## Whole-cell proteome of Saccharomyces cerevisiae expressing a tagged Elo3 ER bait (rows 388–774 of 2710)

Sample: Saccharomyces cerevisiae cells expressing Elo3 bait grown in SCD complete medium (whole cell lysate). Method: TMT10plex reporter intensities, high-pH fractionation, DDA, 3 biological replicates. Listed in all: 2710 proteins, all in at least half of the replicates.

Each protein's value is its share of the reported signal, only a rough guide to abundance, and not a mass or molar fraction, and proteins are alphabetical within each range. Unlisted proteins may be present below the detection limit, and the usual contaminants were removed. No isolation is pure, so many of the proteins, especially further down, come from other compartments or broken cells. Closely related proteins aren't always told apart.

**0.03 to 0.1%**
gene name	name	annotated in
AAT2	Aspartate aminotransferase, cytoplasmic	cytoplasm and peroxisome
ABF1	ARS-binding factor 1	nucleus
ABP140	tRNA(Thr) (cytosine(32)-N(3))-methyltransferase	cytoplasm and cytoskeleton
ADE12	Adenylosuccinate synthetase	cytoplasm
ADE17	Bifunctional purine biosynthesis protein ADE17	cytoplasm and cytosol
ADE2	Phosphoribosylaminoimidazole carboxylase	
ADE4	Amidophosphoribosyltransferase	
ADH6	NADP-dependent alcohol dehydrogenase 6	cytoplasm and nucleus
ADR1	Regulatory protein ADR1	nucleus
AIM21	Altered inheritance of mitochondria protein 21	cytoplasm and cytoskeleton
AIM45	Probable electron transfer flavoprotein subunit alpha, mitochondrial	mitochondrion
AIP1	Actin-interacting protein 1	cytoplasm and cytoskeleton
ALT1	Alanine aminotransferase, mitochondrial	mitochondrion
APL6	AP-3 complex subunit beta	Golgi and cytoplasmic vesicle
APN1	Apurinic-apyrimidinic endonuclease 1	nucleus
ARA1	D-arabinose dehydrogenase [NAD(P)+] heavy chain	cytoplasm
ARC35	Actin-related protein 2/3 complex subunit 2	cytoplasm and cytoskeleton
ARG4	Argininosuccinate lyase	
ARG7	Arginine biosynthesis bifunctional protein ArgJ, mitochondrial	mitochondrion
ARO7	Chorismate mutase	cytoplasm
ARO9	Aromatic amino acid aminotransferase 2	cytoplasm
ARP2	Actin-related protein 2	cytoplasm and cytoskeleton
ARX1	Probable metalloprotease ARX1	cytoplasm and nucleus
ASM4	Nucleoporin ASM4	nucleus and nuclear pore complex
ASN2	Asparagine synthetase [glutamine-hydrolyzing] 2	
ATP4	ATP synthase subunit 4, mitochondrial	mitochondrion
BAT1	Branched-chain-amino-acid aminotransferase, mitochondrial	mitochondrion
BCY1	cAMP-dependent protein kinase regulatory subunit	cytoplasm and nucleus
BDF1	Bromodomain-containing factor 1	nucleus
BGL2	Glucan 1,3-beta-glucosidase	secreted and cell wall
BMH2	Protein BMH2	cytoplasm and nucleus
BMS1	Ribosome biogenesis protein BMS1	cytoplasm and nucleus
BNI1	Protein BNI1	cell membrane and cell projection
BNI5	Bud neck protein 5	cytoplasm and bud neck
BRO1	Vacuolar-sorting protein BRO1	cytoplasm and endosome
BRX1	Ribosome biogenesis protein BRX1	nucleus and nucleolus
BUG1	Binder of USO1 and GRH1 protein 1	cytoplasm and Golgi
CAF16	CCR4-associated factor 16	cytoplasm and nucleus
CAM1	Elongation factor 1-gamma 1	cytoplasm and nucleus
CAR1	Arginase	
CAR2	Ornithine aminotransferase	cytoplasm
CBF1	Centromere-binding protein 1	nucleus and mitochondrion
CCT2	T-complex protein 1 subunit beta	cytoplasm
CCT6	T-complex protein 1 subunit zeta	cytoplasm
CDC25	Cell division control protein 25	membrane
CDC37	Hsp90 co-chaperone Cdc37	cytoplasm
CDC53	Cell division control protein 53	cytoplasm and nucleus
CET1	mRNA-capping enzyme subunit beta	nucleus
CHD1	Chromo domain-containing protein 1	nucleus
CLC1	Clathrin light chain	cytoplasmic vesicle membrane and membrane
COF1	Cofilin	cytoplasm and cytoskeleton
COR1	Cytochrome b-c1 complex subunit 1, mitochondrial	mitochondrion
COY1	Protein CASP	Golgi
CPR3	Peptidyl-prolyl cis-trans isomerase C, mitochondrial	mitochondrion
CRN1	Coronin-like protein	
CRP1	Cruciform DNA-recognizing protein 1	
CSR1	Phosphatidylinositol transfer protein CSR1	cytoplasm and microsome
CTR9	RNA polymerase-associated protein CTR9	nucleus and nucleoplasm
CUB1	Cu(2+) suppressing and bleomycin sensitive protein 1	cytoplasm and nucleus
DBP10	ATP-dependent RNA helicase DBP10	nucleus and nucleolus
DBP9	ATP-dependent RNA helicase DBP9	nucleus and nucleolus
DDR48	Stress protein DDR48	
DNM1	Dynamin-related protein DNM1	mitochondrion
DPH5	Diphthine methyl ester synthase	cytoplasm
DRS1	ATP-dependent RNA helicase DRS1	nucleus and nucleolus
DST1	Transcription elongation factor S-II	nucleus
DUR1,2	Urea amidolyase	
DUS3	tRNA-dihydrouridine(47) synthase [NAD(P)(+)]	cytoplasm and nucleus
ECM16	Probable ATP-dependent RNA helicase DHR1	nucleus and nucleolus
EDC3	Enhancer of mRNA-decapping protein 3	cytoplasm and p-body
EMI2	Putative glucokinase-2	cytoplasm
ENP1	Essential nuclear protein 1	cytoplasm and nucleus
ENP2	Ribosome biogenesis protein ENP2	nucleus and nucleolus
ENT3	Epsin-3	cytoplasm and Golgi
ERG10	Acetyl-CoA acetyltransferase	cytoplasm and cytosol
ESF2	Pre-rRNA-processing protein ESF2	nucleus and nucleolus
ESS1	Peptidyl-prolyl cis-trans isomerase ESS1	cytoplasm and nucleus
ETR1	Enoyl-[acyl-carrier-protein] reductase, mitochondrial	mitochondrion
ETT1	Enhancer of translation termination 1	nucleus
FAA4	Long-chain-fatty-acid--CoA ligase 4	lipid droplet
FAT1	Very long-chain fatty acid transport protein	lipid droplet and cell membrane
FOL1	Folic acid synthesis protein FOL1	mitochondrion
FPR3	Peptidyl-prolyl cis-trans isomerase	nucleus and nucleolus
GBP2	Serine/arginine (SR)-type shuttling mRNA binding protein GBP2	cytoplasm and nucleus
GCD10	tRNA (adenine(58)-N(1))-methyltransferase non-catalytic subunit TRM6	nucleus
GCD2	Translation initiation factor eIF2B subunit delta	cytoplasm and cytosol
GCD6	Translation initiation factor eIF2B subunit epsilon	cytoplasm and cytosol
GCD7	Translation initiation factor eIF2B subunit beta	cytoplasm and cytosol
GCS1	ADP-ribosylation factor GTPase-activating protein GCS1	cytoplasm and mitochondrion
GCV2	Glycine dehydrogenase (decarboxylating), mitochondrial	mitochondrion
GDB1	Glycogen debranching enzyme	mitochondrion and cytoplasm
GGA1	ADP-ribosylation factor-binding protein GGA1	Golgi
GGA2	ADP-ribosylation factor-binding protein GGA2	Golgi
GIN4	Serine/threonine-protein kinase GIN4	cytoplasm and bud neck
GLC8	Protein GLC8	
GLK1	Glucokinase-1	
GLR1	Glutathione reductase	cytoplasm and nucleus
GLY1	Low specificity L-threonine aldolase	
GND1	6-phosphogluconate dehydrogenase, decarboxylating 1	cytoplasm
GPA1	Guanine nucleotide-binding protein alpha-1 subunit	cell membrane and endosome membrane
GRE2	NADPH-dependent methylglyoxal reductase GRE2	cytoplasm and nucleus
GSH2	Glutathione synthetase GSH2	
GSP1	GTP-binding nuclear protein GSP1/CNR1	nucleus
GTB1	Glucosidase 2 subunit beta	endoplasmic reticulum
GTS1	Protein GTS1	nucleus
GTT1	Glutathione S-transferase 1	endoplasmic reticulum
GYP5	GTPase-activating protein GYP5	cytoplasm and bud
HCR1	Eukaryotic translation initiation factor 3 subunit J	cytoplasm
HEM1	5-aminolevulinate synthase, mitochondrial	mitochondrion
HEM12	Uroporphyrinogen decarboxylase	nucleus and cytoplasm
HGH1	Protein HGH1	
HHO1	Histone H1	nucleus and chromosome
HIS6	1-(5-phosphoribosyl)-5-[(5-phosphoribosylamino)methylideneamino] imidazole-4-carboxamide isomerase	cytoplasm
HOM3	Aspartokinase	
HPT1	Hypoxanthine-guanine phosphoribosyltransferase	cytoplasm and nucleus
HRB1	Serine/arginine (SR)-type shuttling mRNA binding protein HRB1	cytoplasm and nucleus
HRR25	Casein kinase I homolog HRR25	cytoplasm and nucleus
HSM3	DNA mismatch repair protein HSM3	cytoplasm
HSP26	Heat shock protein 26	
HSP42	Heat shock protein 42	
HTB2	Histone H2B.2	nucleus and chromosome
HTS1	Histidine--tRNA ligase, mitochondrial	cytoplasm and mitochondrion
HYR1	Glutathione peroxidase-like peroxiredoxin HYR1	cytoplasm and mitochondrion
ILV1	Threonine dehydratase, mitochondrial	mitochondrion
IMD4	Inosine-5'-monophosphate dehydrogenase 4	cytoplasm
IMH1	Golgin IMH1	cytoplasm and Golgi
INO80	Chromatin-remodeling ATPase INO80	nucleus
ISW1	ISWI chromatin-remodeling complex ATPase ISW1	nucleus
KAP95	Importin subunit beta-1	cytoplasm and nucleus
KEL1	Kelch repeat-containing protein 1	
KIN1	Serine/threonine protein kinase KIN1	cytoplasm and cell membrane
KRI1	Protein KRI1	nucleus and nucleolus
LHP1	La protein homolog	nucleus
LHS1	Heat shock protein 70 homolog LHS1	endoplasmic reticulum
LIA1	Deoxyhypusine hydroxylase	cytoplasm and nucleus
LSC1	Succinate--CoA ligase [ADP-forming] subunit alpha, mitochondrial	mitochondrion
LSG1	Large subunit GTPase 1	cytoplasm
LSM4	LSM complex subunit LSM4	nucleus and cytoplasm
LSP1	Sphingolipid long chain base-responsive protein LSP1	cytoplasm and cell cortex
LYS4	Homoaconitase, mitochondrial	mitochondrion
MAE1	NAD-dependent malic enzyme, mitochondrial	mitochondrion
MAK21	Ribosome biogenesis protein MAK21	nucleus and nucleolus
MAP2	Methionine aminopeptidase 2	cytoplasm
MBF1	Multiprotein-bridging factor 1	cytoplasm and nucleus
MCM4	DNA replication licensing factor MCM4	nucleus
MDH1	Malate dehydrogenase, mitochondrial	mitochondrion
MDM38	Mitochondrial distribution and morphology protein 38	mitochondrion
MEF1	Elongation factor G, mitochondrial	mitochondrion
MET22	3'(2'),5'-bisphosphate nucleotidase	cytoplasm and nucleus
MET3	Sulfate adenylyltransferase	cytoplasm
MFT1	THO complex subunit MFT1	nucleus
MIA40	Mitochondrial intermembrane space import and assembly protein 40	mitochondrion
MLC1	Myosin light chain 1	bud neck and bud tip
MON2	Protein MON2	Golgi
MPP10	U3 small nucleolar RNA-associated protein MPP10	nucleus and nucleolus
MRI1	Methylthioribose-1-phosphate isomerase	cytoplasm and nucleus
MRP8	Uncharacterized protein MRP8	cytoplasm
MRT4	Ribosome assembly factor MRT4	nucleus and nucleolus
MSC3	Meiotic sister-chromatid recombination protein 3	cell membrane
MSS116	ATP-dependent RNA helicase MSS116, mitochondrial	mitochondrion
MTC1	Maintenance of telomere capping protein 1	cytoplasm and cytoplasmic vesicle
MTD1	Methylenetetrahydrofolate dehydrogenase [NAD(+)]	cytoplasm and nucleus
MTR4	ATP-dependent RNA helicase DOB1	nucleus
MYO1	Myosin-1	
MYO2	Myosin-2	bud neck and bud tip
NAM7	ATP-dependent helicase NAM7	cytoplasm
NAT1	N-terminal acetyltransferase A complex subunit NAT1	cytoplasm
NCL1	Multisite-specific tRNA:(cytosine-C(5))-methyltransferase	nucleus and nucleolus
NDE1	External NADH-ubiquinone oxidoreductase 1, mitochondrial	mitochondrion
NHP6A	Non-histone chromosomal protein 6A	nucleus and chromosome
NIT3	Omega-amidase NIT3	
NOG2	Nucleolar GTP-binding protein 2	nucleus and nucleolus
NOP10	H/ACA ribonucleoprotein complex subunit NOP10	nucleus and nucleolus
NOP14	Nucleolar complex protein 14	nucleus and nucleolus
NOP16	Nucleolar protein 16	nucleus and nucleolus
NOP4	Nucleolar protein 4	nucleus and nucleolus
NOP53	Ribosome biogenesis protein NOP53	nucleus and nucleolus
NOP6	Nucleolar protein 6	nucleus and nucleolus
NOP9	Nucleolar protein 9	nucleus and nucleolus
NOT3	General negative regulator of transcription subunit 3	cytoplasm and nucleus
NPL6	Chromatin structure-remodeling complex subunit RSC7	nucleus
NTH1	Cytosolic neutral trehalase	cytoplasm
NUP1	Nucleoporin NUP1	nucleus and nuclear pore complex
NUP116	Nucleoporin NUP116/NSP116	nucleus and nuclear pore complex
NUP145	Nucleoporin NUP145	nucleus and nuclear pore complex
NUP157	Nucleoporin NUP157	nucleus and nuclear pore complex
NUP192	Nucleoporin NUP192	nucleus and nuclear pore complex
NUP2	Nucleoporin NUP2	nucleus and nuclear pore complex
NUP57	Nucleoporin NUP57	nucleus and nuclear pore complex
NUP84	Nucleoporin NUP84	nucleus and nuclear pore complex
OSH2	Oxysterol-binding protein homolog 2	cell membrane and endoplasmic reticulum
OSH7	Oxysterol-binding protein homolog 7	cytoplasm and cell membrane
PAA1	Polyamine N-acetyltransferase 1	cytoplasm
PAN6	Pantoate--beta-alanine ligase	cytoplasm and nucleus
PAT1	Deadenylation-dependent mRNA-decapping factor PAT1	cytoplasm and nucleus
PDA1	Pyruvate dehydrogenase E1 component subunit alpha, mitochondrial	mitochondrion
PDR16	Phosphatidylinositol transfer protein PDR16	lipid droplet and microsome membrane
PDR17	Phosphatidylinositol transfer protein PDR17	cytoplasm and microsome
PEP1	Vacuolar protein sorting/targeting protein VPS10	Golgi and prevacuolar compartment membrane
PGM1	Phosphoglucomutase 1	cytoplasm
PHB2	Prohibitin-2	mitochondrion
PHO13	4-nitrophenylphosphatase	
PIL1	Sphingolipid long chain base-responsive protein PIL1	lipid droplet
PIM1	Lon protease homolog, mitochondrial	mitochondrion
PNO1	Pre-rRNA-processing protein PNO1	cytoplasm and nucleus
POB3	FACT complex subunit POB3	nucleus and chromosome
POL2	DNA polymerase epsilon catalytic subunit A	nucleus
POL5	rDNA transcriptional regulator POL5	nucleus and nucleolus
POR1	Non-selective voltage-gated ion channel 1	mitochondrion
PPT1	Serine/threonine-protein phosphatase T	nucleus
PRB1	Cerevisin	vacuole
PRE4	Proteasome subunit beta type-7	cytoplasm and nucleus
PRE6	Proteasome subunit alpha type-4	cytoplasm and nucleus
PRE7	Proteasome subunit beta type-6	cytoplasm and nucleus
PRE8	Proteasome subunit alpha type-2	cytoplasm and nucleus
PRE9	Proteasome subunit alpha type-3	cytoplasm and nucleus
PRO2	Gamma-glutamyl phosphate reductase	
PRP43	Pre-mRNA-splicing factor ATP-dependent RNA helicase PRP43	nucleus
PRS3	Ribose-phosphate pyrophosphokinase 3	cytoplasm
PSE1	Importin subunit beta-3	cytoplasm and nucleus
PSP2	Protein PSP2	cytoplasm and p-body
PTC2	Protein phosphatase 2C homolog 2	nucleus and cytoplasm
PUB1	Nuclear and cytoplasmic polyadenylated RNA-binding protein PUB1	cytoplasm and nucleus
PUF3	mRNA-binding protein PUF3	mitochondrion and cytoplasm
PUF6	Pumilio homology domain family member 6	bud tip and nucleus
PUP1	Proteasome subunit beta type-2	cytoplasm and nucleus
PYC1	Pyruvate carboxylase 1	cytoplasm
QRI1	UDP-N-acetylglucosamine pyrophosphorylase	cytoplasm
RAP1	DNA-binding protein RAP1	nucleus and chromosome
RAT1	5'-3' exoribonuclease 2	nucleus
RBG1	Ribosome-interacting GTPase 1	cytoplasm
RBK1	Ribokinase	cytoplasm and nucleus
RCF1	Respiratory supercomplex factor 1, mitochondrial	mitochondrion
RDH54	DNA repair and recombination protein RDH54	nucleus
REB1	DNA-binding protein REB1	nucleus
REG1	Resistance to glucose repression protein 1	nucleus
RFC1	Replication factor C subunit 1	nucleus
RIA1	Ribosome assembly protein 1	cytoplasm
RIB3	3,4-dihydroxy-2-butanone 4-phosphate synthase	cytoplasm and nucleus
RIB5	Riboflavin synthase	
RLI1	Translation initiation factor RLI1	cytoplasm and nucleus
RLP7	Ribosome biogenesis protein RLP7	nucleus and nucleolus
RNA1	Ran GTPase-activating protein 1	cytoplasm
RPA43	DNA-directed RNA polymerase I subunit RPA43	nucleus and nucleolus
RPA49	DNA-directed RNA polymerase I subunit RPA49	nucleus and nucleolus
RPB8	DNA-directed RNA polymerases I, II, and III subunit RPABC3	nucleus
RPC10	DNA-directed RNA polymerases I, II, and III subunit RPABC4	nucleus and nucleolus
RPC53	DNA-directed RNA polymerase III subunit RPC4	nucleus
RPL21A	Large ribosomal subunit protein eL21A	cytoplasm
RPL24B	Large ribosomal subunit protein eL24B	cytoplasm
RPL28	Large ribosomal subunit protein uL15	cytoplasm
RPL37A	Large ribosomal subunit protein eL37A	cytoplasm
RPL37B	Large ribosomal subunit protein eL37B	cytoplasm
RPL43A	Large ribosomal subunit protein eL43A	cytoplasm
RPN11	Ubiquitin carboxyl-terminal hydrolase RPN11	
RPN7	26S proteasome regulatory subunit RPN7	nucleus
RPN9	26S proteasome regulatory subunit RPN9	
RPO26	DNA-directed RNA polymerases I, II, and III subunit RPABC2	cytoplasm and nucleus
RPS10B	Small ribosomal subunit protein eS10B	cytoplasm
RPS11A	Small ribosomal subunit protein uS17A	cytoplasm
RPS12	Small ribosomal subunit protein eS12	cytoplasm
RPS19A	Small ribosomal subunit protein eS19A	cytoplasm
RPS2	Small ribosomal subunit protein uS5	cytoplasm and nucleus
RPS21A	Small ribosomal subunit protein eS21A	cytoplasm
RPS28A	Small ribosomal subunit protein eS28A	cytoplasm
RPS7B	Small ribosomal subunit protein eS7B	cytoplasm and nucleus
RPT1	26S proteasome regulatory subunit 7 homolog	cytoplasm and nucleus
RPT2	26S proteasome regulatory subunit 4 homolog	cytoplasm and nucleus
RPT3	26S proteasome regulatory subunit 6B homolog	cytoplasm and nucleus
RPT5	26S proteasome regulatory subunit 6A	cytoplasm and nucleus
RRP9	Ribosomal RNA-processing protein 9	nucleus and nucleolus
RSA3	Ribosome assembly protein 3	nucleus and nucleolus
RSC9	Chromatin structure-remodeling complex subunit RSC9	nucleus
RTF1	RNA polymerase-associated protein RTF1	nucleus and nucleoplasm
RUP1	UBA domain-containing protein RUP1	cytoplasm and nucleus
RVS167	Reduced viability upon starvation protein 167	cytoplasm and cytoskeleton
SAC6	Fimbrin	
SAS10	Something about silencing protein 10	nucleus and nucleolus
SBA1	Co-chaperone protein SBA1	
SBP1	Single-stranded nucleic acid-binding protein	cytoplasm and nucleus
SCW4	Probable family 17 glucosidase SCW4	secreted and cell wall
SDA1	Protein SDA1	nucleus and nucleolus
SDH1	Succinate dehydrogenase [ubiquinone] flavoprotein subunit, mitochondrial	mitochondrion
SDS22	Protein phosphatase 1 regulatory subunit SDS22	nucleus
SEC21	Coatomer subunit gamma	cytoplasm and Golgi
SEC27	Coatomer subunit beta'	cytoplasm and Golgi
SEC3	Exocyst complex component SEC3	
SEC31	Protein transport protein SEC31	cytoplasmic vesicle and copii-coated vesicle membrane
SEC4	Ras-related protein SEC4	cytoplasmic vesicle and secretory vesicle membrane
SEC7	ADP-ribosylation factor guanine nucleotide-exchange factor SEC7	cytoplasm and Golgi
SEG1	Eisosome protein SEG1	cell membrane
SER2	Phosphoserine phosphatase	
SFM1	Protein arginine N-methyltransferase SFM1	cytoplasm
SHS1	Seventh homolog of septin 1	membrane and bud neck
SKI2	Antiviral helicase SKI2	cytoplasm
SKP1	Suppressor of kinetochore protein 1	cytoplasm and nucleus
SKP2	F-box protein SKP2	cytoplasm
SLA1	Actin cytoskeleton-regulatory complex protein SLA1	nucleus and cell membrane
SLA2	Protein SLA2	cell membrane and cytoplasm
SLK19	Kinetochore protein SLK19	chromosome and centromere
SMC3	Structural maintenance of chromosomes protein 3	nucleus and chromosome
SNF2	Transcription regulatory protein SNF2	nucleus
SNF7	Vacuolar-sorting protein SNF7	cytoplasm and endosome membrane
SNZ1	Pyridoxal 5'-phosphate synthase subunit SNZ1	
SOD2	Superoxide dismutase [Mn], mitochondrial	mitochondrion
SOF1	Protein SOF1	nucleus and nucleolus
SPN1	Transcription factor SPN1	nucleus
SPT15	TATA-box-binding protein	nucleus
SRP1	Importin subunit alpha	cytoplasm and perinuclear region
SRP40	Suppressor protein SRP40	
SRP72	Signal recognition particle subunit SRP72	cytoplasm and endoplasmic reticulum
SRV2	Adenylyl cyclase-associated protein	cytoplasm and cytoskeleton
SSA4	Heat shock protein SSA4	cytoplasm
SSD1	Protein SSD1	
STH1	Nuclear protein STH1/NPS1	nucleus
STO1	Nuclear cap-binding protein complex subunit 1	nucleus and cytoplasm
SUI3	Eukaryotic translation initiation factor 2 subunit beta	cytoplasm and cytosol
SVL3	Styryl dye vacuolar localization protein 3	cytoplasm and bud
SYP1	Suppressor of yeast profilin deletion	bud neck
TAF12	SAGA complex/transcription factor TFIID complex subunit TAF12	nucleus
TAF5	SAGA complex/transcription factor TFIID complex subunit TAF5	nucleus
TDH2	Glyceraldehyde-3-phosphate dehydrogenase 2	cytoplasm
TFG1	Transcription initiation factor IIF subunit alpha	nucleus
TFS1	Carboxypeptidase Y inhibitor	cytoplasm
TIF4632	Eukaryotic initiation factor 4F subunit p130	cytoplasm
TIM44	Mitochondrial import inner membrane translocase subunit TIM44	mitochondrion
TMA46	Translation machinery-associated protein 46	cytoplasm
TMA64	Translation machinery-associated protein 64	
TOM1	E3 ubiquitin-protein ligase TOM1	nucleus and nucleolus
TPS1	Alpha,alpha-trehalose-phosphate synthase [UDP-forming] 56 kDa subunit	cytoplasm
TRA1	SAGA complex/NuA4 acetyltransferase complex subunit TRA1	nucleus
TRM1	tRNA (guanine(26)-N(2))-dimethyltransferase, mitochondrial	mitochondrion and nucleus
TRM3	tRNA (guanosine(18)-2'-O)-methyltransferase	cytoplasm
TRM44	tRNA (uracil-O(2)-)-methyltransferase	cytoplasm
TRP3	Multifunctional tryptophan biosynthesis protein	
TRP4	Anthranilate phosphoribosyltransferase	
TSA1	Peroxiredoxin TSA1	cytoplasm
TSR1	Ribosome biogenesis protein TSR1	cytoplasm and nucleus
TSR4	20S rRNA accumulation protein 4	cytoplasm
TUB2	Tubulin beta chain	cytoplasm and cytoskeleton
TUF1	Elongation factor Tu, mitochondrial	mitochondrion
UBA2	Ubiquitin-activating enzyme E1-like	nucleus
UBP10	Ubiquitin carboxyl-terminal hydrolase 10	nucleus and chromosome
UBP2	Ubiquitin carboxyl-terminal hydrolase 2	
UBP3	Ubiquitin carboxyl-terminal hydrolase 3	
UBR1	E3 ubiquitin-protein ligase UBR1	
URA1	Dihydroorotate dehydrogenase (fumarate)	cytoplasm
URA4	Dihydroorotase	
URA5	Orotate phosphoribosyltransferase 1	
URA6	Uridylate kinase	cytoplasm and nucleus
URA7	CTP synthase 1	
URA8	CTP synthase 2	cytoplasm
URB1	Nucleolar pre-ribosomal-associated protein 1	nucleus and nucleolus
UTP10	U3 small nucleolar RNA-associated protein 10	nucleus and nucleolus
UTP20	U3 small nucleolar RNA-associated protein 20	cytoplasm and nucleus
UTP21	U3 small nucleolar RNA-associated protein 21	nucleus and nucleolus
UTP4	U3 small nucleolar RNA-associated protein 4	nucleus and nucleolus
VMA4	V-type proton ATPase subunit E	vacuole
VMA8	V-type proton ATPase subunit D	vacuole
VPH1	V-type proton ATPase subunit a, vacuolar isoform	vacuole
VPS13	Intermembrane lipid transfer protein VPS13	endosome membrane and mitochondrion
VPS17	Vacuolar protein sorting-associated protein 17	endomembrane system
VTC2	Vacuolar transporter chaperone complex subunit 2	vacuole and cytoplasm
VTC3	Vacuolar transporter chaperone 3 complex subunit 3	vacuole and cytoplasm
VTC4	Vacuolar transporter chaperone complex subunit 4	vacuole and cytoplasm
WTM1	Transcriptional modulator WTM1	cytoplasm and nucleus
YBL036C	Pyridoxal phosphate homeostasis protein	cytoplasm and nucleus
YBR056W	Uncharacterized glycosyl hydrolase YBR056W	mitochondrion
YBT1	ATP-dependent bile acid permease	vacuole
YDJ1	Mitochondrial protein import protein MAS5	cytoplasm and perinuclear region
YDL124W	NADPH-dependent alpha-keto amide reductase	cytoplasm and nucleus
YFR016C	Uncharacterized protein YFR016C	
YGR111W	Uncharacterized protein YGR111W	
YHB1	Flavohemoprotein	cytoplasm
YHM2	Citrate/oxoglutarate carrier protein	mitochondrion
YJU3	Monoglyceride lipase	lipid droplet and cytoplasm
YKT6	Synaptobrevin homolog YKT6	cell membrane
YLR225C	Uncharacterized SVF1-like protein YLR225C	cytoplasm
YLR257W	Uncharacterized protein YLR257W	cytoplasm
YLR419W	Putative ATP-dependent RNA helicase YLR419W	cytoplasm
YNL134C	Uncharacterized protein YNL134C	
YPR127W	Putative pyridoxal reductase	cytoplasm and nucleus
YPR172W	Pyridoxamine 5'-phosphate oxidase homolog	cytoplasm and nucleus
YPT1	GTP-binding protein YPT1	endoplasmic reticulum and Golgi
YRB1	Ran-specific GTPase-activating protein 1	cytoplasm and nucleus
YRB2	Ran-specific GTPase-activating protein 2	nucleus
YSA1	ADP-ribose pyrophosphatase	